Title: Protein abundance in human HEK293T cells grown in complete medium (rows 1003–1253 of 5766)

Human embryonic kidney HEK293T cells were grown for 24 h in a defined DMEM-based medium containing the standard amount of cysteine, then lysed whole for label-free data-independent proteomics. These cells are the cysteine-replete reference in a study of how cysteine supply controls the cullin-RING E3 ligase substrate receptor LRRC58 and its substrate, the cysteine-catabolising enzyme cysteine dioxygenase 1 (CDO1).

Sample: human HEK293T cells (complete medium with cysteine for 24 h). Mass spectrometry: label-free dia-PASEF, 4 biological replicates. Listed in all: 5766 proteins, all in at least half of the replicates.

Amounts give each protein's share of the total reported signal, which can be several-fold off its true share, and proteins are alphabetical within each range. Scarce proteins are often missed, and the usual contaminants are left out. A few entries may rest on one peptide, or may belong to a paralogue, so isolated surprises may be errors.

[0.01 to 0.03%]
Symbol	Description
AAMP	Angio-associated migratory cell protein
ACADM	Medium-chain specific acyl-CoA dehydrogenase, mitochondrial
ACBD7	Acyl-CoA-binding domain-containing protein 7
AK1	Adenylate kinase isoenzyme 1
AKAP9	A-kinase anchor protein 9
ALDOC	Fructose-bisphosphate aldolase C
AMPD2	AMP deaminase 2
APEX1	DNA repair nuclease/redox regulator APEX1
ARF1	ADP-ribosylation factor 1
ARGLU1	Arginine and glutamate-rich protein 1
ARID1A	AT-rich interactive domain-containing protein 1A
ASRGL1	Isoaspartyl peptidase/L-asparaginase
ATF7IP	Activating transcription factor 7-interacting protein 1
ATG3	Ubiquitin-like-conjugating enzyme ATG3
ATP5ME	ATP synthase F(0) complex subunit e, mitochondrial
BID	BH3-interacting domain death agonist
BOD1	Biorientation of chromosomes in cell division protein 1
BOD1L1	Biorientation of chromosomes in cell division protein 1-like 1
BRCA1	Breast cancer type 1 susceptibility protein
BUD13	BUD13 homolog
C5orf24	UPF0461 protein C5orf24
CAND1	Cullin-associated NEDD8-dissociated protein 1
CAPZB	F-actin-capping protein subunit beta
CBS	Cystathionine beta-synthase
CCDC117	Coiled-coil domain-containing protein 117
CCDC59	Thyroid transcription factor 1-associated protein 26
CCNK	Cyclin-K
CDC26	Anaphase-promoting complex subunit CDC26
CDH24	Cadherin-24
CEP135	Centrosomal protein of 135 kDa
CEP43	Centrosomal protein 43
CFL2	Cofilin-2
CGGBP1	CGG triplet repeat-binding protein 1
CHAMP1	Chromosome alignment-maintaining phosphoprotein 1
CHCHD1	Small ribosomal subunit protein mS37
CIAO2B	Cytosolic iron-sulfur assembly component 2B
CIC	Protein capicua homolog
CLIC1	Chloride intracellular channel protein 1
CLIP1	CAP-Gly domain-containing linker protein 1
CLTC	Clathrin heavy chain 1
CMC4	Cx9C motif-containing protein 4
CNOT3	CCR4-NOT transcription complex subunit 3
CNPY3	Protein canopy homolog 3
COIL	Coilin
COX19	Cytochrome c oxidase assembly protein COX19
CRELD2	Protein disulfide isomerase CRELD2
CRIPT	Cysteine-rich PDZ-binding protein
DAP	Death-associated protein 1
DARS1	Aspartate--tRNA ligase, cytoplasmic
DCAF16	DDB1- and CUL4-associated factor 16
DCTN1	Dynactin subunit 1
DDA1	DET1- and DDB1-associated protein 1
DDX23	Probable ATP-dependent RNA helicase DDX23
DDX5	Probable ATP-dependent RNA helicase DDX5
DHX15	ATP-dependent RNA helicase DHX15
DIDO1	Death-inducer obliterator 1
DLD	Dihydrolipoyl dehydrogenase, mitochondrial
DNMT1	DNA (cytosine-5)-methyltransferase 1
DYNC1H1	Cytoplasmic dynein 1 heavy chain 1
EAPP	E2F-associated phosphoprotein
EDC4	Enhancer of mRNA-decapping protein 4
EFTUD2	116 kDa U5 small nuclear ribonucleoprotein component
EIF3F	Eukaryotic translation initiation factor 3 subunit F
ELAVL1	ELAV-like protein 1
EPB41	Protein 4.1
EPS15L1	Epidermal growth factor receptor substrate 15-like 1
ERC1	ELKS/Rab6-interacting/CAST family member 1
ESF1	ESF1 homolog
ESYT1	Extended synaptotagmin-1
ETFB	Electron transfer flavoprotein subunit beta
FAM107B	Protein FAM107B
FAM50A	Protein FAM50A
FKBP14	Peptidyl-prolyl cis-trans isomerase FKBP14
FKBP7	Peptidyl-prolyl cis-trans isomerase FKBP7
GADD45GIP1	Large ribosomal subunit protein mL64
GART	Trifunctional purine biosynthetic protein adenosine-3
GCFC2	Intron Large complex component GCFC2
GID8	Glucose-induced degradation protein 8 homolog
GIGYF1	GRB10-interacting GYF protein 1
GINS4	DNA replication complex GINS protein SLD5
GNAI2	Guanine nucleotide-binding protein G(i) subunit alpha-2
GNAS	Guanine nucleotide-binding protein G(s) subunit alpha isoforms XLas
GNB1	Guanine nucleotide-binding protein G(I)/G(S)/G(T) subunit beta-1
GOLGA2	Golgin subfamily A member 2
GORASP2	Golgi reassembly-stacking protein 2
GPI	Glucose-6-phosphate isomerase
GPRIN1	G protein-regulated inducer of neurite outgrowth 1
GRIPAP1	GRIP1-associated protein 1
GRSF1	G-rich sequence factor 1
GRWD1	Glutamate-rich WD repeat-containing protein 1
GSPT1	Eukaryotic peptide chain release factor GTP-binding subunit ERF3A
GTF3C4	General transcription factor 3C polypeptide 4
H1-2	Histone H1.2
HAS1	Hyaluronan synthase 1
HDDC2	5'-deoxynucleotidase HDDC2
HLA-C	HLA class I histocompatibility antigen, C alpha chain
HNRNPUL1	Heterogeneous nuclear ribonucleoprotein U-like protein 1
HNRNPUL2	Heterogeneous nuclear ribonucleoprotein U-like protein 2
IKBKG	NF-kappa-B essential modulator
IMMT	MICOS complex subunit MIC60
IPO5	Importin-5
IPO7	Importin-7
IRF2BP2	Interferon regulatory factor 2-binding protein 2
IWS1	Protein IWS1 homolog
KIF5B	Kinesin-1 heavy chain
LAMC1	Laminin subunit gamma-1
LARP4B	La-related protein 4B
LDHAL6B	L-lactate dehydrogenase A-like 6B
LEMD3	Inner nuclear membrane protein Man1
LMAN2	Vesicular integral-membrane protein VIP36
LONP1	Lon protease homolog, mitochondrial
LRP1	Prolow-density lipoprotein receptor-related protein 1
LRRFIP2	Leucine-rich repeat flightless-interacting protein 2
LSM4	U6 snRNA-associated Sm-like protein LSm4
MAP7	Ensconsin
MAPT	Microtubule-associated protein tau
MBNL1	Muscleblind-like protein 1
MCM2	DNA replication licensing factor MCM2
MCM4	DNA replication licensing factor MCM4
MED19	Mediator of RNA polymerase II transcription subunit 19
MED28	Mediator of RNA polymerase II transcription subunit 28
MED9	Mediator of RNA polymerase II transcription subunit 9
MEPCE	7SK snRNA methylphosphate capping enzyme
MRPL40	Large ribosomal subunit protein mL40
MRPL52	Large ribosomal subunit protein mL52
MTA2	Metastasis-associated protein MTA2
MTAP	S-methyl-5'-thioadenosine phosphorylase
MYBBP1A	Myb-binding protein 1A
NCAPH	Condensin complex subunit 2
NDUFAF2	NADH dehydrogenase [ubiquinone] 1 alpha subcomplex assembly factor 2
NDUFS8	NADH dehydrogenase [ubiquinone] iron-sulfur protein 8, mitochondrial
NES	Nestin
NHERF2	Na(+)/H(+) exchange regulatory cofactor NHE-RF2
NIF3L1	NIF3-like protein 1
NOP14	Nucleolar protein 14
OSTF1	Osteoclast-stimulating factor 1
PAPOLA	Poly(A) polymerase alpha
PCLAF	PCNA-associated factor
PDCD6IP	Programmed cell death 6-interacting protein
PFN2	Profilin-2
PHF23	PHD finger protein 23
PINX1	PIN2/TERF1-interacting telomerase inhibitor 1
PLEC	Plectin
POLR2J2	DNA-directed RNA polymerase II subunit RPB11-b1
PPIL3	Peptidyl-prolyl cis-trans isomerase-like 3
PPP1R8	Nuclear inhibitor of protein phosphatase 1
PPP1R9B	Neurabin-2
PROCR	Endothelial protein C receptor
PSAT1	Phosphoserine aminotransferase
PSMA4	Proteasome subunit alpha type-4
PSMA7	Proteasome subunit alpha type-7
PSMB4	Proteasome subunit beta type-4
PSMC4	26S proteasome regulatory subunit 6B
PSMC6	26S proteasome regulatory subunit 10B
PSMF1	Proteasome inhibitor PI31 subunit
PWP1	Periodic tryptophan protein 1 homolog
RAB11B	Ras-related protein Rab-11B
RAB7A	Ras-related protein Rab-7a
RABEP1	Rab GTPase-binding effector protein 1
RABL6	Rab-like protein 6
RANGAP1	Ran GTPase-activating protein 1
RBM10	RNA-binding protein 10
RBM25	RNA-binding protein 25
RBM26	RNA-binding protein 26
RBM33	RNA-binding protein 33
RBM6	RNA-binding protein 6
RFX1	MHC class II regulatory factor RFX1
RING1	E3 ubiquitin-protein ligase RING1
RNF113A	E3 ubiquitin-protein ligase RNF113A
RNF114	E3 ubiquitin-protein ligase RNF114
RPL11	Large ribosomal subunit protein uL5
RPL26	Large ribosomal subunit protein uL24
RPL27A	Large ribosomal subunit protein uL15
RPL30	Large ribosomal subunit protein eL30
RPL5	Large ribosomal subunit protein uL18
RPL6	Large ribosomal subunit protein eL6
RPL9	Large ribosomal subunit protein uL6
RPRD2	Regulation of nuclear pre-mRNA domain-containing protein 2
RPS10	Small ribosomal subunit protein eS10
RPS15	Small ribosomal subunit protein uS19
RPS15A	Small ribosomal subunit protein uS8
RPS18	Small ribosomal subunit protein uS13
RPS2	Small ribosomal subunit protein uS5
RPS4X	Small ribosomal subunit protein eS4, X isoform
RPS5	Small ribosomal subunit protein uS7
RPS7	Small ribosomal subunit protein eS7
RPS8	Small ribosomal subunit protein eS8
RUVBL1	RuvB-like 1
SARS1	Serine--tRNA ligase, cytoplasmic
SCAF1	Splicing factor, arginine/serine-rich 19
SCAMP3	Secretory carrier-associated membrane protein 3
SELENOF	Selenoprotein F
SEPTIN9	Septin-9
SF3B3	Splicing factor 3B subunit 3
SFSWAP	Splicing factor, suppressor of white-apricot homolog
SFXN1	Sideroflexin-1
SGTB	Small glutamine-rich tetratricopeptide repeat-containing protein beta
SIN3A	Paired amphipathic helix protein Sin3a
SLBP	Histone RNA hairpin-binding protein
SLC39A6	Zinc transporter ZIP6
SLTM	SAFB-like transcription modulator
SMARCA4	SWI/SNF-related matrix-associated actin-dependent regulator of chromatin subfamily A member 4
SNAP23	Synaptosomal-associated protein 23
SNRPD3	Small nuclear ribonucleoprotein Sm D3
SNX12	Sorting nexin-12
SNX3	Sorting nexin-3
SPECC1	Cytospin-B
SSU72	RNA polymerase II subunit A C-terminal domain phosphatase SSU72
STAU1	Double-stranded RNA-binding protein Staufen homolog 1
STEEP1	STING ER exit protein
STOML2	Stomatin-like protein 2, mitochondrial
SUGT1	Protein SGT1 homolog
SYNCRIP	Heterogeneous nuclear ribonucleoprotein Q
SZRD1	SUZ RNA-binding domain-containing
TACC1	Transforming acidic coiled-coil-containing protein 1
TACC3	Transforming acidic coiled-coil-containing protein 3
TARDBP	TAR DNA-binding protein 43
TBCB	Tubulin-folding cofactor B
TCEAL1	Transcription elongation factor A protein-like 1
THOC2	THO complex subunit 2
TIMM44	Mitochondrial import inner membrane translocase subunit TIM44
TIPIN	TIMELESS-interacting protein
TJP1	Tight junction protein 1
TM9SF3	Transmembrane 9 superfamily member 3
TMA16	Translation machinery-associated protein 16
TMEM263	Transmembrane protein 263
TMF1	TATA element modulatory factor
TOP1	DNA topoisomerase 1
TOX4	TOX high mobility group box family member 4
TRMT112	Multifunctional methyltransferase subunit TRM112-like protein
TSC22D3	TSC22 domain family protein 3
U2SURP	U2 snRNP-associated SURP motif-containing protein
UBA2	SUMO-activating enzyme subunit 2
UBE2O	(E3-independent) E2 ubiquitin-conjugating enzyme
UBFD1	Ubiquitin domain-containing protein UBFD1
UBXN7	UBX domain-containing protein 7
VTA1	Vacuolar protein sorting-associated protein VTA1 homolog
WBP4	WW domain-binding protein 4
WTAP	Pre-mRNA-splicing regulator WTAP
XPO1	Exportin-1
XRCC6	X-ray repair cross-complementing protein 6
YARS1	Tyrosine--tRNA ligase, cytoplasmic
YTHDF3	YTH domain-containing family protein 3
YY1	Transcriptional repressor protein YY1
ZC3H11A	Zinc finger CCCH domain-containing protein 11A
ZC3H8	Zinc finger CCCH domain-containing protein 8
ZCCHC8	Zinc finger CCHC domain-containing protein 8
ZFAND6	AN1-type zinc finger protein 6
ZNF280C	Zinc finger protein 280C
ZNF326	DBIRD complex subunit ZNF326
ZWINT	Outer kinetochore KNL1 complex subunit ZWINT